PDP2 – PPM-type phosphatase domain-containing protein, Gallus gallus [F1NW03]

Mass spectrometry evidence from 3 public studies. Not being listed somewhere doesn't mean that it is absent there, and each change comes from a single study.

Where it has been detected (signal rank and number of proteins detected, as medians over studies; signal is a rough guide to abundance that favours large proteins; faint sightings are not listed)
liver  rank 2600 of 5300 (1 study)
midbrain  rank 3000 of 5800 (1 study)

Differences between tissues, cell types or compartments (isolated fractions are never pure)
Gallus gallus embryo cells | migrasomes (trypsin) vs cell body | 1.9x higher (n=2)